Proteins in bovine retinal rod outer segments without added calmodulin (trypsin-only control) (rows 1–210 of 2940)

Rod outer segments, the light-sensing compartment of rod photoreceptors, were isolated from bovine retina. They hold the phototransduction machinery, including the cyclic nucleotide-gated channel (CNGA1 and CNGB1 subunits) that calmodulin modulates. These control samples received no calmodulin and no limited proteolysis, only full tryptic digestion, so they show protein abundance rather than structural accessibility.

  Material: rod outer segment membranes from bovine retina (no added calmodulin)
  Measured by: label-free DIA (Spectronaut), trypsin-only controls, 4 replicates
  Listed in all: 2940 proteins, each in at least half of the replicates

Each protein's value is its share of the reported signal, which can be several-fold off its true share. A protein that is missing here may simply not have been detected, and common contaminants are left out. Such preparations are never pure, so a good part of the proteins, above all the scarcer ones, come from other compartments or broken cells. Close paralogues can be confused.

Gene name	Protein name	Share (%)	Annotated in
PRPH2	Peripherin-2	4.7	membrane and cell projection
ATP1A1	Sodium/potassium-transporting ATPase subunit alpha-1	3.4	cell membrane and basolateral cell membrane
ROM1	Rod outer segment membrane protein 1	2.9	photoreceptor inner segment membrane and photoreceptor outer segment membrane
GAPDH	Glyceraldehyde-3-phosphate dehydrogenase	2.2	cytoplasm and cytosol
TUBA1D	Tubulin alpha-1D chain	2.1	cytoplasm and cytoskeleton
RHO	Rhodopsin	2	membrane and cell projection
GNB1	Guanine nucleotide-binding protein G(I)/G(S)/G(T) subunit beta-1	1.9	
SAG	S-arrestin	1.6	cell projection and cilium
ATP1A3	Sodium/potassium-transporting ATPase subunit alpha	1.6	
BASP1	Brain acid soluble protein 1	1.5	cell membrane and cell projection
GNAT1	Guanine nucleotide-binding protein G(t) subunit alpha-1	1.5	cell projection and cilium
SLC2A1	Solute carrier family 2, facilitated glucose transporter member 1	1.3	cell membrane and photoreceptor inner segment
TUBB4B	Tubulin beta-4B chain	1.2	cytoplasm and cytoskeleton
ATP1B1	Sodium/potassium-transporting ATPase subunit beta	1.2	
RGS9BP	Regulator of G-protein signaling 9-binding protein	1	membrane
A0A3Q1M6Y5		1	
ABCA4	Retinal-specific phospholipid-transporting ATPase ABCA4	1	membrane and cell projection
ATP1B2	Sodium/potassium-transporting ATPase subunit beta	0.94	
ENO1	phosphopyruvate hydratase	0.94	
BSG	Basigin	0.87	
GLUL	Glutamine synthetase	0.8	cytoplasm and cytosol
RGS9	Regulator of G-protein signaling 9	0.8	membrane
NCAM1	Neural cell adhesion molecule 1	0.8	cell membrane
GUCY2D	Retinal guanylyl cyclase 1	0.7	photoreceptor outer segment membrane and endoplasmic reticulum
CKB	Creatine kinase B-type	0.64	cytoplasm and cytosol
GNGT1	Guanine nucleotide-binding protein G(T) subunit gamma-T1	0.63	cell membrane
ACTB	Actin, cytoplasmic 1	0.62	cytoplasm and cytoskeleton
PKM	Pyruvate kinase	0.57	
CNGB1	Cyclic nucleotide-gated channel beta-1	0.56	membrane
GNB5	Guanine nucleotide-binding protein subunit beta-5	0.55	
ATP5F1A	ATP synthase F(1) complex subunit alpha, mitochondrial	0.54	mitochondrion and cell membrane
TUBA4A	Tubulin alpha-4A chain	0.53	cytoplasm and cytoskeleton
STXBP1	Syntaxin-binding protein 1	0.52	cytoplasm and cytosol
SLC1A3	Excitatory amino acid transporter 1	0.48	cell membrane
RAB11B	Ras-related protein Rab-11B	0.48	recycling endosome membrane and cytoplasmic vesicle
SLC25A6	ADP/ATP translocase 3	0.47	mitochondrion and membrane
RAB1A	small monomeric GTPase	0.42	
TUBB2B	Tubulin beta-2B chain	0.41	cytoplasm and cytoskeleton
TUBB5	Tubulin beta-5 chain	0.41	cytoplasm and cytoskeleton
STX3	Syntaxin-3	0.4	
TUBB2A	Tubulin beta chain	0.4	
DDAH1	N(G),N(G)-dimethylarginine dimethylaminohydrolase 1	0.39	
RLBP1	Retinaldehyde-binding protein 1	0.39	cytoplasm
CNGA1	Cyclic nucleotide-gated channel alpha-1	0.39	cell membrane
RS1	Retinoschisin	0.38	
HSPA8	Heat shock cognate 71 kDa protein	0.37	cytoplasm and melanosome
SLC16A1	Monocarboxylate transporter 1	0.36	cell membrane and basolateral cell membrane
LDHA	L-lactate dehydrogenase A chain	0.35	cytoplasm
GNG7	Guanine nucleotide-binding protein G(I)/G(S)/G(O) subunit gamma-7	0.34	cell membrane
VDAC1	Non-selective voltage-gated ion channel VDAC1	0.33	mitochondrion and cell membrane
SLC6A11	Transporter	0.32	
RAC1	Ras-related C3 botulinum toxin substrate 1	0.31	cell membrane and melanosome
RCVRN	Recoverin	0.31	photoreceptor inner segment and cell projection
SLC24A1	Sodium/potassium/calcium exchanger 1	0.31	cell membrane
iRT-Kit_WR_fusion		0.3	
HSPB1	Heat shock protein beta-1	0.3	cytoplasm and nucleus
ATP5F1B	ATP synthase F(1) complex catalytic subunit beta, mitochondrial	0.3	mitochondrion
ERGIC2	Endoplasmic reticulum-Golgi intermediate compartment protein	0.28	
VAMP2	Vesicle-associated membrane protein 2	0.28	cytoplasmic vesicle and secretory vesicle
GSTM1	Glutathione S-transferase Mu 1	0.28	cytoplasm
SLC3A2	SLC3A2 protein	0.27	
SYT1	Synaptotagmin-1	0.26	cytoplasmic vesicle and secretory vesicle membrane
CADM2	Cell adhesion molecule 2	0.26	
RAB7A	Ras-related protein Rab-7a	0.26	
GNB3	G protein subunit beta 3	0.25	
SLC4A10	Sodium-driven chloride bicarbonate exchanger	0.24	basolateral cell membrane and apical cell membrane
LSAMP	Limbic system associated membrane protein	0.24	
THY1	Thy-1 membrane glycoprotein	0.24	
UBA52	Ubiquitin-ribosomal protein eL40 fusion protein	0.24	cytoplasm and nucleus
FXYD1	Phospholemman	0.24	cell membrane and sarcolemma
VDAC2	Non-selective voltage-gated ion channel VDAC2	0.23	mitochondrion and membrane
EEF1A1	Elongation factor 1-alpha 1	0.23	cytoplasm and nucleus
A0A3Q1M900		0.23	
DPYSL2	Dihydropyrimidinase-related protein 2	0.23	
ATP6V1B2	V-type proton ATPase subunit B, brain isoform	0.22	apical cell membrane and melanosome
GNB2	Guanine nucleotide-binding protein G(I)/G(S)/G(T) subunit beta-2	0.22	cytoplasm and perinuclear region
RAP1B	Ras-related protein Rap-1b	0.22	cell membrane and cytoplasm
SLC25A3	Solute carrier family 25 member 3	0.21	mitochondrion
RBP3	Retinol-binding protein 3	0.21	secreted and extracellular space
ALDOA	Fructose-bisphosphate aldolase	0.2	
CANX	Calnexin	0.2	
NT5E	5'-nucleotidase	0.2	cell membrane
TPI1	Triosephosphate isomerase	0.19	cytoplasm
PEBP1	Phosphatidylethanolamine-binding protein 1	0.19	cytoplasm
ATP6V0D1	V-type proton ATPase subunit d 1	0.19	membrane and lysosome
SNAP25	Synaptosomal-associated protein 25	0.19	cytoplasm and perinuclear region
E1BIP2		0.19	
NPTN	Neuroplastin	0.19	
GUCY2F	Guanylate cyclase	0.19	
S100B	Protein S100-B	0.19	cytoplasm and nucleus
YWHAZ	14-3-3 protein zeta/delta	0.18	cytoplasm and melanosome
RAB3A	Ras-related protein Rab-3A	0.18	cytoplasm and cytosol
MGARP	Protein MGARP	0.18	mitochondrion
CD9	CD9 antigen	0.18	cell membrane and membrane
GNG2	Guanine nucleotide-binding protein G(I)/G(S)/G(O) subunit gamma-2	0.18	cell membrane
MDH2	Malate dehydrogenase, mitochondrial	0.18	mitochondrion
LDHB	L-lactate dehydrogenase B chain	0.18	cytoplasm and mitochondrion
CADM1	Cell adhesion molecule 1	0.18	
PROM1	Prominin 1	0.18	
MDH1	Malate dehydrogenase, cytoplasmic	0.18	cytoplasm and cytosol
TUBB3	Tubulin beta-3 chain	0.18	cytoplasm and cytoskeleton
RAB5B	RAB5B, member RAS onco family	0.17	
ANKRD33B	Ankyrin repeat domain 33B	0.17	
SLC25A4	ADP/ATP translocase 1	0.17	mitochondrion and membrane
ANXA6	Annexin A6	0.16	cytoplasm and melanosome
ATP6V0A1	V-type proton ATPase 116 kDa subunit a 1	0.16	cytoplasmic vesicle and clathrin-coated vesicle membrane
GNG5	Guanine nucleotide-binding protein G(I)/G(S)/G(O) subunit gamma-5	0.16	cell membrane
PDE6B	Rod cGMP-specific 3',5'-cyclic phosphodiesterase subunit beta	0.15	membrane and cell projection
HK1	hexokinase	0.15	
HSPA5	Endoplasmic reticulum chaperone BiP	0.15	endoplasmic reticulum and melanosome
ALDOC	Fructose-bisphosphate aldolase	0.15	
CAV1	Caveolin-1	0.15	Golgi and cell membrane
RAB10	small monomeric GTPase	0.15	
GNG13	Guanine nucleotide-binding protein G(I)/G(S)/G(O) subunit gamma-13	0.14	
PDE6A	Rod cGMP-specific 3',5'-cyclic phosphodiesterase subunit alpha	0.14	cell membrane and cell projection
LGALS1	Galectin-1	0.14	secreted and extracellular space
COX4I1	Cytochrome c oxidase subunit 4 isoform 1, mitochondrial	0.14	mitochondrion
COX6B1	Cytochrome c oxidase subunit 6B1	0.14	mitochondrion
CHMP4B	CHMP4B protein	0.14	
RAB5C	Ras-related protein Rab-5C	0.14	cell membrane and early endosome membrane
VIM	Vimentin	0.14	cytoplasm and cytoskeleton
PGK1	Phosphoglycerate kinase 1	0.14	cytoplasm and cytosol
ATP6V1A	V-type proton ATPase catalytic subunit A	0.14	cytoplasm and cytosol
LOC781645	LOC781645 protein	0.14	
FABP5	Fatty acid-binding protein 5	0.14	cytoplasm and nucleus
RGR	RPE-retinal G protein-coupled receptor	0.14	membrane
RHOC	Rho-related GTP-binding protein RhoC	0.13	cell membrane and cleavage furrow
RAB1B	Ras-related protein Rab-1B	0.13	cytoplasm and membrane
ATP2B1	Calcium-transporting ATPase	0.13	
S100A14	Protein S100-A14	0.13	cytoplasm
HSP90AB1	Heat shock protein HSP 90-beta	0.13	cytoplasm and melanosome
RAB5A	Ras-related protein Rab-5A	0.13	cell membrane and early endosome membrane
EPB41L2	Protein 4.1	0.12	
CA14	carbonic anhydrase	0.12	
ATP6V1E1	V-type proton ATPase subunit E 1	0.12	apical cell membrane and cytoplasmic vesicle
H1-2	Histone H1.2	0.12	nucleus and chromosome
GRK1	Rhodopsin kinase GRK1	0.12	membrane and cell projection
A0A3S5ZPL9		0.12	
STX1B	Syntaxin-1B	0.12	membrane
HSP90AA1	Heat shock protein HSP 90-alpha	0.12	nucleus and cytoplasm
SYP	Synaptophysin	0.12	cytoplasmic vesicle and secretory vesicle
MARCKS	Myristoylated alanine-rich C-kinase substrate	0.12	cell membrane and cytoplasm
PGAM1	Phosphoglycerate mutase 1	0.11	
HSPE1	10 kDa heat shock protein, mitochondrial	0.11	mitochondrion
STX1A	Syntaxin-1A	0.11	cytoplasmic vesicle and secretory vesicle
NDRG2	Protein NDRG2	0.11	cytoplasm and perinuclear region
TCEB2	Elongin-B	0.11	
NSF	Vesicle-fusing ATPase	0.11	
RAB18	Ras-related protein Rab-18	0.11	endoplasmic reticulum and Golgi
DPYSL3	Dihydropyrimidinase like 3	0.1	
ATP5PD	ATP synthase peripheral stalk subunit d, mitochondrial	0.1	mitochondrion
A0A3Q1LT94		0.1	
CD44	CD44 antigen	0.1	cell membrane and cell projection
HSP90B1	Endoplasmin	0.099	endoplasmic reticulum and sarcoplasmic reticulum lumen
PRDX1	Peroxiredoxin-1	0.098	cytoplasm
DNAJC5	DnaJ homolog subfamily C member 5	0.098	cytoplasm and cytosol
RALA	small monomeric GTPase	0.097	
SLC38A3	Solute carrier family 38 member 3	0.096	
PPIA	Peptidyl-prolyl cis-trans isomerase A	0.096	cytoplasm and secreted
GOT2	Aspartate aminotransferase, mitochondrial	0.095	mitochondrion and cell membrane
PSAP	Prosaposin	0.095	lysosome and secreted
ATP6V1G1	V-type proton ATPase subunit G 1	0.094	apical cell membrane
PRCD	Photoreceptor disk component PRCD	0.093	cell projection and cilium
NEGR1	Neuronal growth regulator 1	0.093	
EIF3C	Eukaryotic translation initiation factor 3 subunit C	0.092	cytoplasm
RAB8A	Ras-related protein Rab-8A	0.092	cell membrane and Golgi
SCAMP5	Secretory carrier-associated membrane protein 5	0.092	cell membrane and Golgi
MIF	Macrophage migration inhibitory factor	0.092	secreted and cytoplasm
CEND1	Cell cycle exit and neuronal differentiation 1	0.092	
HPCA	Neuron-specific calcium-binding protein hippocalcin	0.091	cytoplasm and cytosol
PDIA3	Protein disulfide-isomerase	0.091	
GPM6A	Neuronal membrane glycoprotein M6-a	0.091	cell membrane and cell projection
PGRMC1	Membrane-associated progesterone receptor component 1	0.089	
RAB2A	RAB2A, member RAS onco family	0.089	
CKMT1	Creatine kinase U-type, mitochondrial	0.088	mitochondrion
RTN4	Reticulon	0.088	
OPN1LW	Long-wave-sensitive opsin 1	0.088	membrane
GNAI2	Guanine nucleotide-binding protein G(i) subunit alpha-2	0.088	
DLGAP1	DLG associated protein 1	0.087	
ANXA5	Annexin A5	0.087	
CDC42	Cell division control protein 42 homolog	0.087	cell membrane and midbody
SV2A	Synaptic vesicle glycoprotein 2A	0.086	presynapse and cytoplasmic vesicle
ATP5F1D	ATP synthase F(1) complex subunit delta, mitochondrial	0.086	mitochondrion
FIS1	Mitochondrial fission 1 protein	0.085	mitochondrion and peroxisome
PDE6G	Retinal rod rhodopsin-sensitive cGMP 3',5'-cyclic phosphodiesterase subunit gamma	0.084	
RAB14	Ras-related protein Rab-14	0.084	
TUBB4A	Tubulin beta-4A chain	0.083	cytoplasm and cytoskeleton
ATP5F1C	ATP synthase F(1) complex subunit gamma, mitochondrial	0.083	mitochondrion
NDUFA4	Cytochrome c oxidase subunit NDUFA4	0.081	mitochondrion
NTM	Neurotrimin	0.081	cell membrane
COX5A	Cytochrome c oxidase subunit 5A, mitochondrial	0.08	mitochondrion
CLGN	Calmegin	0.08	endoplasmic reticulum
COX5B	Cytochrome c oxidase subunit 5B, mitochondrial	0.08	mitochondrion
PIGT	Phosphatidylinositol glycan anchor biosynthesis class T	0.079	
CNTN1	Contactin-1	0.078	
OPCML	Opioid-binding protein/cell adhesion molecule	0.078	cell membrane
UQCRFS1	Cytochrome b-c1 complex subunit Rieske, mitochondrial	0.076	mitochondrion
ALDH5A1	Succinate-semialdehyde dehydrogenase	0.076	
STX7	Syntaxin-7	0.075	early endosome membrane
NHERF1	Na(+)/H(+) exchange regulatory cofactor NHE-RF1	0.075	cytoplasm and apical cell membrane
ATP5ME	ATP synthase F(0) complex subunit e, mitochondrial	0.075	mitochondrion
CALB2	Calretinin	0.074	
ATP1A2	Sodium/potassium-transporting ATPase subunit alpha-2	0.073	membrane and cell membrane
UBXN6	UBX domain-containing protein 6	0.073	cytoplasm and cytosol
GNAZ	G protein subunit alpha z	0.071	
ACTA2/ACTG2	Actin, aortic smooth muscle	0.071	cytoplasm and cytoskeleton
PARK7	Parkinson disease protein 7 homolog	0.071	cell membrane and cytoplasm
ANXA4	Annexin A4	0.071	zymogen granule membrane
PRNP	Major prion protein	0.071	cell membrane and Golgi
PRDX6	Peroxiredoxin-6	0.07	cytoplasm and lysosome

The disc rim protein peripherin-2 leads the list, with ROM1 third, alongside transducin subunits, S-arrestin, ABCA4, RGS9 with its anchor RGS9BP, retinal guanylyl cyclase and both CNG channel subunits. Na/K-ATPase, glutamine synthetase and RLBP1 point to substantial inner segment and Müller glial material carried over, so the preparation is less pure than its name suggests. The Na/K-ATPase alpha-1 subunit even outranks ROM1 and rhodopsin. Rhodopsin, the dominant disc membrane protein, ranks lower than its known abundance, as is common when a hydrophobic membrane protein is quantified from its peptides.